== MAP7D2 – MAP7 domain containing 2, Macaca mulatta ==

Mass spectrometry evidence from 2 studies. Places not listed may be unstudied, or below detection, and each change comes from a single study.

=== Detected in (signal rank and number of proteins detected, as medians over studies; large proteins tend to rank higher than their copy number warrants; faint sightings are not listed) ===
* aortic arch	rank 1400 of 4800 (1 study)
* hypothalamus	rank 2500 of 6100 (1 study)
* supramarginal gyrus	rank 2800 of 6200 (1 study)
* hippocampus	rank 3300 of 5800 (1 study)
* superior temporal gyrus	rank 3700 of 6000 (1 study)
* frontal pole	rank 3800 of 6000 (1 study)

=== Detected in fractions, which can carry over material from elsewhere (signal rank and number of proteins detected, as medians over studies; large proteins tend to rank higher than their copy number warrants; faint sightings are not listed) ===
* prefrontal cortex, heat-stable fraction	rank 160 of 1200 (1 study)